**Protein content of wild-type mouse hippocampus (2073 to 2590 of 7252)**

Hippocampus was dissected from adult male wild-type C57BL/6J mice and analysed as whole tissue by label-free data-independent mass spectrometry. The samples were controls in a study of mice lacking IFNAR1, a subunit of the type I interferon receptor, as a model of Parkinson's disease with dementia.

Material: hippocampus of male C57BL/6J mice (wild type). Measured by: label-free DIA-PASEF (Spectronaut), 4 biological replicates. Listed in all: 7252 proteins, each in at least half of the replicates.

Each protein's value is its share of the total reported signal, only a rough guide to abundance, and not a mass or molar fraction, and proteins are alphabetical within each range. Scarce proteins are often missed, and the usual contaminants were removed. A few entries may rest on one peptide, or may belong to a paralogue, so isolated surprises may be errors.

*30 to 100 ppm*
- Abhd16a (Phosphatidylserine lipase ABHD16A)
- Abhd17b (Alpha/beta hydrolase domain-containing protein 17B)
- Acaca (Acetyl-CoA carboxylase 1)
- Acot11 (Acyl-coenzyme A thioesterase 11)
- Acot2 (Acyl-coenzyme A thioesterase 2, mitochondrial)
- Acp6 (Lysophosphatidic acid phosphatase type 6)
- Acsl3 (Fatty acid CoA ligase Acsl3)
- Acsl4 (Long-chain-fatty-acid--CoA ligase 4)
- Acss1 (Acetyl-coenzyme A synthetase 2-like, mitochondrial)
- Acss2 (Acetyl-coenzyme A synthetase, cytoplasmic)
- Acy1 (Isoform of Q99JW2, Aminoacylase-1)
- Adcy8 (Adenylate cyclase type 8)
- Adgrl1 (Isoform of Q80TR1, Adhesion G protein-coupled receptor L1)
- Adissp (Adipose-secreted signaling protein)
- Adprh (ADP-ribosylhydrolase ARH1)
- Adprs (ADP-ribosylhydrolase ARH3)
- Adsl (Adenylosuccinate lyase)
- Agfg2 (Arf-GAP domain and FG repeat-containing protein 2)
- Agpat3 (1-acyl-sn-glycerol-3-phosphate acyltransferase gamma)
- Agpat4 (1-acyl-sn-glycerol-3-phosphate acyltransferase delta)
- Agpat5 (1-acyl-sn-glycerol-3-phosphate acyltransferase epsilon)
- Ahsg (Alpha-2-HS-glycoprotein)
- Aip (AH receptor-interacting protein)
- Ajm1 (Apical junction component 1 homolog)
- Akr1e2 (1,5-anhydro-D-fructose reductase)
- Akt3 (RAC-gamma serine/threonine-protein kinase)
- Aldoart2 (Fructose-bisphosphate aldolase)
- Apeh (Acylamino-acid-releasing enzyme)
- Arf2 (ADP-ribosylation factor 2)
- Arfgap2 (ADP-ribosylation factor GTPase-activating protein 2)
- Arhgap44 (Rho GTPase-activating protein 44)
- Arl1 (ADP-ribosylation factor-like protein 1)
- Asns (Asparagine synthetase [glutamine-hydrolyzing])
- Astn1 (Astrotactin-1)
- Atat1 (Alpha-tubulin N-acetyltransferase 1)
- Ate1 (Arginyl-tRNA--protein transferase 1)
- Atg9a (Autophagy-related protein 9A)
- Atl3 (Atlastin-3)
- Atp6ap1 (V-type proton ATPase subunit S1)
- Atp6ap2 (Renin receptor)
- Babam2 (BRISC and BRCA1-A complex member 2)
- Bcas3 (BCAS3 microtubule associated cell migration factor)
- Bcat1 (Isoform of P24288, Branched-chain-amino-acid aminotransferase)
- Bcl2l13 (Bcl-2-like protein 13)
- Bclaf1 (Bcl-2-associated transcription factor 1)
- Bcr (Breakpoint cluster region protein)
- Bcs1l (Mitochondrial chaperone BCS1)
- Begain (Brain-enriched guanylate kinase-associated protein)
- Birc6 (Dual E2 ubiquitin-conjugating enzyme/E3 ubiquitin-protein ligase BIRC6)
- Bola1 (BolA-like protein 1)
- Bpgm (Bisphosphoglycerate mutase)
- Brinp1 (BMP/retinoic acid-inducible neural-specific protein 1)
- Brsk2 (Serine/threonine-protein kinase BRSK2)
- Bub3 (Mitotic checkpoint protein BUB3)
- C1qb (Complement C1q subcomponent subunit B)
- C1ql2 (Complement C1q-like protein 2)
- Cacnb3 (Voltage-dependent L-type calcium channel subunit beta-3)
- Cacng3 (Voltage-dependent calcium channel gamma-3 subunit)
- Cald1 (Isoform of E9QA15, Caldesmon 1)
- Camk4 (Calcium/calmodulin-dependent protein kinase type IV)
- Camkk1 (Calcium/calmodulin-dependent protein kinase kinase 1)
- Camkk2 (Calcium/calmodulin-dependent protein kinase kinase 2)
- Camsap2 (Calmodulin-regulated spectrin-associated protein 2)
- Carmil2 (Isoform of Q3V3V9, Capping protein, Arp2/3 and myosin-I linker protein 2)
- Cat (Catalase)
- Ccdc47 (PAT complex subunit CCDC47)
- Ccny (Cyclin-Y)
- Cd38 (ADP-ribosyl cyclase/cyclic ADP-ribose hydrolase 1)
- Cd82 (CD82 antigen)
- Cd99l2 (CD99 antigen-like protein 2)
- Cdc37 (Hsp90 co-chaperone Cdc37)
- Cdc42bpa (Isoform of Q3UU96, Non-specific serine/threonine protein kinase)
- Cdk14 (Cyclin-dependent kinase 14)
- Cds1 (Phosphatidate cytidylyltransferase 1)
- Cers2 (Ceramide synthase 2)
- Cfap418 (Cilia- and flagella-associated protein 418)
- Chgb (Secretogranin-1)
- Chkb (Choline/ethanolamine kinase)
- Chmp3 (Charged multivesicular body protein 3)
- Chmp6 (Charged multivesicular body protein 6)
- Chrm1 (Muscarinic acetylcholine receptor M1)
- Cirbp (Cold-inducible RNA-binding protein)
- Cldnd1 (Claudin domain-containing protein 1)
- Clint1 (Isoform of Q99KN9, Clathrin interactor 1)
- Clip1 (Isoform of Q922J3, CAP-Gly domain-containing linker protein 1)
- Clpb (Mitochondrial disaggregase)
- Cluh (Isoform of Q5SW19, Clustered mitochondria protein homolog)
- Clybl (Citramalyl-CoA lyase, mitochondrial)
- Cnbp (Isoform of P53996, Cellular nucleic acid-binding protein)
- Cnnm2 (Metal transporter CNNM2)
- Cnot1 (CCR4-NOT transcription complex subunit 1)
- Cnpy2 (Protein canopy homolog 2)
- Cntn2 (Contactin-2)
- Coa3 (Cytochrome c oxidase assembly factor 3 homolog, mitochondrial)
- Copa (Coatomer subunit alpha)
- Cope (Coatomer subunit epsilon)
- Copg2 (Coatomer subunit gamma-2)
- Coq6 (Ubiquinone biosynthesis monooxygenase COQ6, mitochondrial)
- Coro2a (Coronin-2A)
- Crat (Carnitine O-acetyltransferase)
- Crtac1 (Cartilage acidic protein 1)
- Crybb1 (Beta-crystallin B1)
- Csnk1d (Casein kinase I isoform delta)
- Cstf2 (Cleavage stimulation factor subunit 2)
- Ctnnd1 (Catenin delta-1)
- Cul4a (Cullin-4A)
- Dbndd2 (Dysbindin domain-containing protein 2)
- Dcakd (Dephospho-CoA kinase domain-containing protein)
- Dctn3 (Dynactin subunit 3)
- Dctn6 (Dynactin subunit 6)
- Dcun1d1 (DCN1-like protein 1)
- Ddah2 (Putative hydrolase DDAH2)
- Ddhd2 (Triacylglycerol hydrolase DDHD2)
- Ddx3y (ATP-dependent RNA helicase DDX3Y)
- Ddx6 (Probable ATP-dependent RNA helicase DDX6)
- Derl1 (Derlin-1)
- Dgkz (Isoform of Q80UP3, Diacylglycerol kinase)
- Dhrs4 (Dehydrogenase/reductase SDR family member 4)
- Dhrs7 (Dehydrogenase/reductase SDR family member 7)
- Diras1 (GTP-binding protein Di-Ras1)
- Dlgap4 (Disks large-associated protein 4)
- Dnaja4 (DnaJ homolog subfamily A member 4)
- Dnajb14 (DnaJ homolog subfamily B member 14)
- Dnajb4 (DnaJ homolog subfamily B member 4)
- Dock3 (Isoform of Q8CIQ7, Dedicator of cytokinesis protein 3)
- Dock9 (Isoform of Q8BIK4, Dedicator of cytokinesis protein 9)
- Drg2 (Developmentally-regulated GTP-binding protein 2)
- Dtna (Dystrobrevin alpha)
- Dusp23 (Dual specificity protein phosphatase 23)
- Ebp (3-beta-hydroxysteroid-Delta(8),Delta(7)-isomerase)
- Echdc1 (Ethylmalonyl-CoA decarboxylase)
- Eci2 (Enoyl-CoA delta isomerase 2)
- Efr3a (Protein EFR3 homolog A)
- Eftud2 (116 kDa U5 small nuclear ribonucleoprotein component)
- Eif2s1 (Eukaryotic translation initiation factor 2 subunit 1)
- Eif3d (Eukaryotic translation initiation factor 3 subunit D)
- Eif3e (Eukaryotic translation initiation factor 3 subunit E)
- Elfn2 (Protein phosphatase 1 regulatory subunit 29)
- Elovl5 (Very long chain fatty acid elongase 5)
- Elp1 (Elongator complex protein 1)
- Emc10 (ER membrane protein complex subunit 10)
- Entpd2 (Ectonucleoside triphosphate diphosphohydrolase 2)
- Epha4 (Ephrin type-A receptor 4)
- Ephb2 (Ephrin type-B receptor 2)
- Ephx1 (Epoxide hydrolase 1)
- Eral1 (GTPase Era, mitochondrial)
- Erc1 (ELKS/Rab6-interacting/CAST family member 1)
- Ergic1 (Endoplasmic reticulum-Golgi intermediate compartment protein 1)
- Ero1b (ERO1-like protein beta)
- Esyt2 (Extended synaptotagmin-2)
- Etfdh (Electron transfer flavoprotein-ubiquinone oxidoreductase, mitochondrial)
- Ethe1 (Persulfide dioxygenase ETHE1, mitochondrial)
- Eva1a (Protein eva-1 homolog A)
- Exoc2 (Exocyst complex component 2)
- Exoc4 (Exocyst complex component 4)
- Exoc5 (Exocyst complex component 5)
- Exoc7 (Exocyst complex component 7)
- Fam120c (Constitutive coactivator of PPAR-gamma-like protein 2)
- Fam136a (Protein FAM136A)
- Fam13c (Protein FAM13C)
- Fam162a (Protein FAM162A)
- Fam169a (Soluble lamin-associated protein of 75 kDa)
- Fam241b (Protein FAM241B)
- Fbxo10 (F-box only protein 10)
- Fkbp4 (Peptidyl-prolyl cis-trans isomerase FKBP4)
- Fnbp1 (Formin-binding protein 1)
- Folh1 (Glutamate carboxypeptidase 2)
- Fsd1 (Fibronectin type III and SPRY domain-containing protein 1)
- Fxn (Frataxin, mitochondrial)
- G3bp1 (Ras GTPase-activating protein-binding protein 1)
- Gabarapl2 (Gamma-aminobutyric acid receptor-associated protein-like 2)
- Gabra5 (Gamma-aminobutyric acid receptor subunit alpha-5)
- Gabrg2 (Gamma-aminobutyric acid receptor subunit gamma-2)
- Gatc (Glutamyl-tRNA(Gln) amidotransferase subunit C, mitochondrial)
- Gba2 (Non-lysosomal glucosylceramidase)
- Gde1 (Glycerophosphodiester phosphodiesterase 1)
- Ghitm (Growth hormone-inducible transmembrane protein)
- Gldc (Glycine dehydrogenase (decarboxylating), mitochondrial)
- Glrx5 (Glutaredoxin-related protein 5, mitochondrial)
- Gnai3 (Guanine nucleotide-binding protein G(i) subunit alpha-3)
- Gng10 (Guanine nucleotide-binding protein G(I)/G(S)/G(O) subunit gamma-10)
- Golga7 (Golgin subfamily A member 7)
- Golph3l (Golgi phosphoprotein 3-like)
- Gpc4 (Glypican-4)
- Gpr37 (Prosaposin receptor GPR37)
- Grm1 (Metabotropic glutamate receptor 1)
- Grm5 (Metabotropic glutamate receptor 5)
- Grm7 (Metabotropic glutamate receptor 7)
- Gss (Glutathione synthetase)
- Gstk1 (Glutathione S-transferase kappa 1)
- Gtf2e1 (General transcription factor IIE subunit 1)
- Guk1 (Guanylate kinase)
- H1-5 (Histone H1.5)
- H2bc21 (Histone H2B type 2-E)
- Habp4 (Intracellular hyaluronan-binding protein 4)
- Hap1 (Huntingtin-associated protein 1)
- Hapln2 (Hyaluronan and proteoglycan link protein 2)
- Hapln4 (Hyaluronan and proteoglycan link protein 4)
- Hbb-y (Hemoglobin subunit epsilon-Y2)
- Hcn2 (Potassium/sodium hyperpolarization-activated cyclic nucleotide-gated channel 2)
- Hcn3 (Potassium/sodium hyperpolarization-activated cyclic nucleotide-gated channel 3)
- Hddc2 (5'-deoxynucleotidase HDDC2)
- Hmgcs1 (Hydroxymethylglutaryl-CoA synthase, cytoplasmic)
- Homer3 (Homer protein homolog 3)
- Hsd11b1 (11-beta-hydroxysteroid dehydrogenase 1)
- Hsd17b11 (Estradiol 17-beta-dehydrogenase 11)
- Hsdl2 (Hydroxysteroid dehydrogenase-like protein 2)
- Hsf1 (Heat shock factor protein 1)
- Hspb1 (Heat shock protein beta-1)
- Huwe1 (E3 ubiquitin-protein ligase HUWE1)
- Ica1 (Islet cell autoantigen 1)
- Ide (Isoform of Q9JHR7, Insulin-degrading enzyme)
- Idi1 (Isopentenyl-diphosphate Delta-isomerase 1)
- Ift74 (Intraflagellar transport protein 74 homolog)
- Inpp5a (Inositol polyphosphate-5-phosphatase A)
- Ipo7 (Importin-7)
- Isca1 (Iron-sulfur cluster assembly 1 homolog, mitochondrial)
- Iscu (Iron-sulfur cluster assembly enzyme ISCU)
- Isoc1 (Isochorismatase domain-containing protein 1)
- Ist1 (IST1 homolog)
- Itgb1 (Integrin beta-1)
- Itpk1 (Inositol-tetrakisphosphate 1-kinase)
- Iws1 (Protein IWS1 homolog)
- Jagn1 (Protein jagunal homolog 1)
- Jam3 (Junctional adhesion molecule C)
- Kcnab1 (Voltage-gated potassium channel subunit beta-1)
- Kiaa1549 (UPF0606 protein KIAA1549)
- Klc1 (Isoform of O88447, Kinesin light chain 1)
- Kpna6 (Importin subunit alpha-7)
- Ksr2 (Kinase suppressor of Ras 2)
- Kyat1 (Kynurenine--oxoglutarate transaminase 1)
- Lamb2 (Laminin subunit beta-2)
- Lamtor3 (Ragulator complex protein LAMTOR3)
- Lamtor5 (Ragulator complex protein LAMTOR5)
- Lars1 (Leucine--tRNA ligase, cytoplasmic)
- Lin7c (Protein lin-7 homolog C)
- Lman2l (Isoform of P59481, Lectin, mannose-binding 2-like, isoform CRA_b)
- Lrrc47 (Leucine-rich repeat-containing protein 47)
- Lrrc4b (Leucine-rich repeat-containing protein 4B)
- Lrrc7 (Leucine-rich repeat-containing protein 7)
- Lrrtm1 (Leucine-rich repeat transmembrane neuronal protein 1)
- Lsm14a (Protein LSM14 homolog A)
- Lsm4 (U6 snRNA-associated Sm-like protein LSm4)
- Luc7l2 (Putative RNA-binding protein Luc7-like 2)
- Lzts3 (Leucine zipper putative tumor suppressor 3)
- M6pr (Cation-dependent mannose-6-phosphate receptor)
- Madd (Isoform of Q80U28, MAP kinase-activating death domain protein)
- Magi2 (Membrane-associated guanylate kinase, WW and PDZ domain-containing protein 2)
- Manf (Mesencephalic astrocyte-derived neurotrophic factor)
- Map7d2 (MAP7 domain-containing protein 2)
- Mapk8 (Mitogen-activated protein kinase 8)
- Mapkbp1 (Mitogen-activated protein kinase-binding protein 1)
- Marcksl1 (MARCKS-related protein)
- Mark1 (Serine/threonine-protein kinase MARK1)
- Mark3 (MAP/microtubule affinity-regulating kinase 3)
- Mbnl2 (Muscleblind-like protein 2)
- Mdp1 (Magnesium-dependent phosphatase 1)
- Med29 (Mediator of RNA polymerase II transcription subunit 29)
- Mesd (LRP chaperone MESD)
- Mettl26 (Methyltransferase-like 26)
- Mettl7a1 (MCG20149, isoform CRA_a)
- Mfn2 (Mitofusin-2)
- Mgat2 (Alpha-1,6-mannosyl-glycoprotein 2-beta-N-acetylglucosaminyltransferase)
- Mien1 (Migration and invasion enhancer 1)
- Mlc1 (Membrane protein MLC1)
- Mob2 (MOB kinase activator 2)
- Mob4 (MOB-like protein phocein)
- Mprip (Isoform of P97434, Myosin phosphatase Rho-interacting protein)
- Mpst (3-mercaptopyruvate sulfurtransferase)
- Mrpl40 (Large ribosomal subunit protein mL40)
- Mrps11 (Small ribosomal subunit protein uS11m)
- Msra (Mitochondrial peptide methionine sulfoxide reductase)
- Mtdh (Protein LYRIC)
- Mtfr1l (Mitochondrial fission regulator 1-like)
- Mthfr (Methylenetetrahydrofolate reductase (NADPH))
- Mtor (Serine/threonine-protein kinase mTOR)
- Mturn (Maturin)
- Myadm (Myeloid-associated differentiation marker)
- Myg1 (MYG1 exonuclease)
- Myh14 (Myosin-14)
- Myo1g (Unconventional myosin-Ig)
- Myo6 (Isoform of Q64331, Unconventional myosin-VI)
- Naa15 (Isoform of Q80UM3, N-alpha-acetyltransferase 15, NatA auxiliary subunit)
- Naaa (N-acylethanolamine-hydrolyzing acid amidase)
- Naga (Alpha-N-acetylgalactosaminidase)
- Nampt (Nicotinamide phosphoribosyltransferase)
- Nanp (N-acylneuraminate-9-phosphatase)
- Nans (N-acetylneuraminate-9-phosphate synthase)
- Ndufb1 (NADH dehydrogenase [ubiquinone] 1 beta subcomplex subunit 1)
- Nedd4 (E3 ubiquitin-protein ligase NEDD4)
- Nedd4l (E3 ubiquitin-protein ligase NEDD4-like)
- Nell2 (Protein kinase C-binding protein NELL2)
- Nf1 (Neurofibromin)
- Nfix (Nuclear factor 1 X-type)
- Nfs1 (Cysteine desulfurase)
- Nfxl1 (Nuclear transcription factor, X-box-binding-like 1)
- Nhsl2 (NHS-like protein 2)
- Nipbl (Nipped-B-like protein)
- Nisch (Nischarin)
- Nit1 (Deaminated glutathione amidase)
- Nit2 (Omega-amidase NIT2)
- Npl (N-acetylneuraminate lyase)
- Nploc4 (Nuclear protein localization protein 4 homolog)
- Nqo1 (NAD(P)H dehydrogenase [quinone] 1)
- Nrp1 (Neuropilin-1)
- Nt5c2 (Cytosolic purine 5'-nucleotidase)
- Nudcd3 (NudC domain-containing protein 3)
- Nudt4 (Diphosphoinositol polyphosphate phosphohydrolase 2)
- Oga (Protein O-GlcNAcase)
- Ophn1 (Oligophrenin-1)
- Oplah (5-oxoprolinase)
- Oscp1 (Protein OSCP1)
- Oxa1l (Mitochondrial inner membrane protein OXA1L)
- Pabir1 (P2R1A-PPP2R2A-interacting phosphatase regulator 1)
- Pabpn1 (Polyadenylate-binding protein 2)
- Pafah1b3 (Platelet-activating factor acetylhydrolase IB subunit alpha1)
- Pak2 (Serine/threonine-protein kinase PAK 2)
- Palmd (Palmdelphin)
- Pam16 (Mitochondrial import inner membrane translocase subunit TIM16)
- Papss1 (Bifunctional 3'-phosphoadenosine 5'-phosphosulfate synthase 1)
- Parl (Presenilin-associated rhomboid-like protein, mitochondrial)
- Pcyox1l (Prenylcysteine oxidase 1-like)
- Pdcd10 (Programmed cell death protein 10)
- Pde6d (Retinal rod rhodopsin-sensitive cGMP 3',5'-cyclic phosphodiesterase subunit delta)
- Pdk1 ([Pyruvate dehydrogenase (acetyl-transferring)] kinase isozyme 1, mitochondrial)
- Pfdn4 (Isoform of Q3UWL8, Prefoldin subunit 4)
- Pfdn5 (Prefoldin subunit 5)
- Pik3c3 (Phosphatidylinositol 3-kinase catalytic subunit type 3)
- Pithd1 (PITH domain-containing protein 1)
- Pitrm1 (Presequence protease, mitochondrial)
- Plcl1 (Inactive phospholipase C-like protein 1)
- Plekhb1 (Pleckstrin homology domain-containing family B member 1)
- Pnkd (Probable thioesterase PNKD)
- Polr2a (DNA-directed RNA polymerase II subunit RPB1)
- Polr2m (Isoform of Q6P6I6, DNA-directed RNA polymerase II subunit GRINL1A)
- Ppef2 (Serine/threonine-protein phosphatase with EF-hands 2)
- Ppfia2 (Liprin-alpha-2)
- Ppp1r12c (Protein phosphatase 1 regulatory subunit 12C)
- Ppp1r14a (Protein phosphatase 1 regulatory subunit 14A)
- Ppp2r1b (Serine/threonine-protein phosphatase 2A 65 kDa regulatory subunit A beta isoform)
- Ppp2r5a (Serine/threonine-protein phosphatase 2A 56 kDa regulatory subunit alpha isoform)
- Ppp2r5b (Serine/threonine-protein phosphatase 2A 56 kDa regulatory subunit beta isoform)
- Ppp6r2 (Serine/threonine-protein phosphatase 6 regulatory subunit 2)
- Preb (Guanine nucleotide-exchange factor SEC12)
- Prkaa1 (5'-AMP-activated protein kinase catalytic subunit alpha-1)
- Prkcz (Protein kinase C zeta type)
- Prmt8 (Protein arginine N-methyltransferase 8)
- Prps2 (Ribose-phosphate pyrophosphokinase 2)
- Prr7 (Proline-rich protein 7)
- Prune1 (Exopolyphosphatase PRUNE1)
- Prune2 (Protein prune homolog 2)
- Psmd13 (26S proteasome non-ATPase regulatory subunit 13)
- Psmd4 (26S proteasome non-ATPase regulatory subunit 4)
- Psmd8 (26S proteasome non-ATPase regulatory subunit 8)
- Ptbp1 (Polypyrimidine tract-binding protein 1)
- Ptgds (Prostaglandin-H2 D-isomerase)
- Ptp4a2 (Protein tyrosine phosphatase type IVA 2)
- Ptpn9 (Tyrosine-protein phosphatase non-receptor type 9)
- Ptpre (Receptor-type tyrosine-protein phosphatase epsilon)
- Ptprg (Isoform of Q05909, Receptor-type tyrosine-protein phosphatase gamma)
- Ptprn2 (Receptor-type tyrosine-protein phosphatase N2)
- Ptrh2 (Peptidyl-tRNA hydrolase 2, mitochondrial)
- Q8C3W1 (Uncharacterized protein C1orf198 homolog)
- QNG1 (Queuosine 5'-phosphate N-glycosylase/hydrolase)
- Rab17 (Ras-related protein Rab-17)
- Rab4b (Ras-related protein Rab-4B)
- Rab9b (Ras-related protein Rab-9B)
- Ralb (Ras-related protein Ral-B)
- Ralbp1 (RalA-binding protein 1)
- Ralgapa1 (Isoform of Q6GYP7, Ral GTPase-activating protein subunit alpha-1)
- Ramac (RNA guanine-N7 methyltransferase activating subunit)
- Rapgef4 (Rap guanine nucleotide exchange factor 4)
- Rasgrf1 (Ras-specific guanine nucleotide-releasing factor 1)
- Rbbp4 (Histone-binding protein RBBP4)
- Rbfox3 (RNA binding protein fox-1 homolog 3)
- Rbm8a2 (RNA-binding protein 8A)
- Rcan1 (Calcipressin-1)
- Rer1 (Protein RER1)
- Rgs10 (Regulator of G-protein signaling 10)
- Rheb (GTP-binding protein Rheb)
- Rhog (Rho-related GTP-binding protein RhoG)
- Rimoc1 (RAB7A-interacting MON1-CCZ1 complex subunit 1)
- Rpa2 (Replication protein A 32 kDa subunit)
- Rpl29 (Large ribosomal subunit protein eL29)
- Rpl38 (Large ribosomal subunit protein eL38)
- Rps24 (Small ribosomal subunit protein eS24)
- Rrp1 (Ribosomal RNA processing protein 1 homolog A)
- RtcA (RNA 3'-terminal phosphate cyclase)
- Rundc3a (RUN domain-containing protein 3A)
- Ruvbl2 (RuvB-like 2)
- Sarm1 (NAD(+) hydrolase SARM1)
- Scn2b (Sodium channel regulatory subunit beta-2)
- Sco1 (Protein SCO1 homolog, mitochondrial)
- Sdf2 (Stromal cell-derived factor 2)
- Sdhaf4 (Succinate dehydrogenase assembly factor 4, mitochondrial)
- Sec11c (Signal peptidase complex catalytic subunit SEC11C)
- Sec24b (Sec24-related gene family, member B (S. cerevisiae))
- Sec61b (Protein transport protein Sec61 subunit beta)
- Sema4a (Semaphorin-4A)
- Serpina1b (Alpha-1-antitrypsin 1-2)
- Serpinb6 (Serpin B6)
- Sgtb (Small glutamine-rich tetratricopeptide repeat-containing protein beta)
- Shroom2 (Protein Shroom2)
- Sik3 (Serine/threonine-protein kinase SIK3)
- Slc20a2 (Sodium-dependent phosphate transporter 2)
- Slc25a27 (Mitochondrial uncoupling protein 4)
- Slc25a31 (ADP/ATP translocase 4)
- Slc25a36 (Solute carrier family 25 member 36)
- Slc30a1 (Proton-coupled zinc antiporter SLC30A1)
- Slc4a8 (Electroneutral sodium bicarbonate exchanger 1)
- Slc7a8 (Large neutral amino acids transporter small subunit 2)
- Smad3 (Mothers against decapentaplegic homolog 3)
- Smarcd1 (SWI/SNF-related matrix-associated actin-dependent regulator of chromatin subfamily D member 1)
- Sncg (Gamma-synuclein)
- Snd1 (Staphylococcal nuclease domain-containing protein 1)
- Snrnp200 (U5 small nuclear ribonucleoprotein 200 kDa helicase)
- Snrpa (U1 small nuclear ribonucleoprotein A)
- Snrpa1 (U2 small nuclear ribonucleoprotein A')
- Snrpb (Small nuclear ribonucleoprotein-associated protein B)
- Snrpg (Small nuclear ribonucleoprotein G)
- Snx13 (Sorting nexin-13)
- Snx6 (Sorting nexin-6)
- Sorcs1 (Isoform of Q9JLC4, VPS10 domain-containing receptor SorCS1)
- Sparcl1 (SPARC-like protein 1)
- Spata2l (Spermatogenesis-associated protein 2-like protein)
- Srsf4 (Serine/arginine-rich splicing factor 4)
- Ssr1 (Translocon-associated protein subunit alpha)
- Stim2 (Stromal interaction molecule 2)
- Stk25 (Serine/threonine-protein kinase 25)
- Strip1 (Striatin-interacting protein 1)
- Sult1d1 (Sulfotransferase 1 family member D1)
- Supt4h1a/Supt4h1b (Transcription elongation factor SPT4-A)
- Sypl1 (Synaptophysin-like protein 1)
- Tagln2 (Transgelin-2)
- Tamm41 (Phosphatidate cytidylyltransferase, mitochondrial)
- Tanc1 (Protein TANC1)
- Tanc2 (Protein TANC2)
- Tango2 (Transport and Golgi organization 2 homolog)
- Tbc1d24 (TBC1 domain family member 24)
- Tbc1d9 (TBC1 domain family member 9)
- Tbca (Tubulin-specific chaperone A)
- Tbcd (Tubulin-specific chaperone D)
- Tdrkh (Tudor and KH domain-containing protein)
- Tenm4 (Teneurin-4)
- Tesc (Calcineurin B homologous protein 3)
- Tfam (Transcription factor A, mitochondrial)
- Tfrc (Transferrin receptor protein 1)
- Thnsl1 (Threonine synthase-like 1)
- Timm44 (Mitochondrial import inner membrane translocase subunit TIM44)
- Timm8a1 (Mitochondrial import inner membrane translocase subunit Tim8 A)
- Tjp1 (Isoform of P39447, Tight junction protein ZO-1)
- Tmed2 (Transmembrane emp24 domain-containing protein 2)
- Tmed7 (Transmembrane p24-trafficking protein 7)
- Tmed9 (Transmembrane emp24 domain-containing protein 9)
- Tmem109 (Voltage-gated monoatomic cation channel TMEM109)
- Tmem121b (Transmembrane protein 121B)
- Tmem126a (Transmembrane protein 126A)
- Tmem132b (Transmembrane protein 132B)
- Tmem178b (Transmembrane protein 178B)
- Tmem205 (Transmembrane protein 205)
- Tmem254 (Transmembrane protein 254)
- Tmem33 (Transmembrane protein 33)
- Tmem9b (Transmembrane protein 9B)
- Tmf1 (TATA element modulatory factor)
- Tmsb10 (Thymosin beta-10)
- Tmx1 (Thioredoxin-related transmembrane protein 1)
- Tmx2 (Thioredoxin-related transmembrane protein 2)
- Tnpo1 (Transportin-1)
- Tom1 (Target of Myb1 membrane trafficking protein)
- Tomm34 (Mitochondrial import receptor subunit TOM34)
- Tomm40l (Mitochondrial import receptor subunit TOM40B)
- Tpm2 (Tropomyosin beta chain)
- Tpp1 (Tripeptidyl-peptidase 1)
- Trappc10 (Trafficking protein particle complex subunit 10)
- Trappc11 (Trafficking protein particle complex subunit 11)
- Trmt112 (Multifunctional methyltransferase subunit TRM112-like protein)
- Tsg101 (Tumor susceptibility gene 101 protein)
- Tsr2 (Pre-rRNA-processing protein TSR2 homolog)
- Ttc1 (Tetratricopeptide repeat protein 1)
- Ttc8 (Tetratricopeptide repeat protein 8)
- Ttc9b (Tetratricopeptide repeat protein 9B)
- Ttll12 (Tubulin--tyrosine ligase-like protein 12)
- Ttpal (Alpha-tocopherol transfer protein-like)
- Uba2 (SUMO-activating enzyme subunit 2)
- Uba3 (NEDD8-activating enzyme E1 catalytic subunit)
- Ube2a (Ubiquitin-conjugating enzyme E2 A)
- Ube2f (NEDD8-conjugating enzyme UBE2F)
- Ube2z (Ubiquitin-conjugating enzyme E2 Z)
- Ubl5 (Ubiquitin-like protein 5)
- Ubxn1 (UBX domain-containing protein 1)
- Uchl3 (Ubiquitin carboxyl-terminal hydrolase isozyme L3)
- Uchl5 (Ubiquitin carboxyl-terminal hydrolase isozyme L5)
- Uck1 (Uridine-cytidine kinase 1)
- Ufm1 (Ubiquitin-fold modifier 1)
- Uggt1 (UDP-glucose:glycoprotein glucosyltransferase 1)
- Uqcc1 (Ubiquinol-cytochrome c reductase complex assembly factor 1)
- Uqcc2 (Ubiquinol-cytochrome c reductase complex assembly factor 2)
- Vac14 (Protein VAC14 homolog)
- Vmp1 (Vacuole membrane protein 1)
- Vps13c (Intermembrane lipid transfer protein VPS13C)
- Vps26a (Vacuolar protein sorting-associated protein 26A)
- Vps35l (VPS35 endosomal protein-sorting factor-like)
- Vps4a (Vacuolar protein sorting-associated protein 4A)
- Vps51 (Vacuolar protein sorting-associated protein 51 homolog)
- Vti1a (Vesicle transport through interaction with t-SNAREs homolog 1A)
- Vwa8 (von Willebrand factor A domain-containing protein 8)
- Wdr44 (WD repeat-containing protein 44)
- Wdr47 (WD repeat-containing protein 47)
- Wdr54 (WD repeat-containing protein 54)
- Wfs1 (Wolframin)
- Wnk1 (Serine/threonine-protein kinase WNK1)
- Wwp2 (NEDD4-like E3 ubiquitin-protein ligase WWP2)
- Xrn2 (5'-3' exoribonuclease 2)
- Yipf5 (Protein YIPF5)
- Ykt6 (Synaptobrevin homolog YKT6)
- Znf207 (BUB3-interacting and GLEBS motif-containing protein ZNF207)
- Znf326 (DBIRD complex subunit ZNF326)
- Zranb2 (Zinc finger Ran-binding domain-containing protein 2)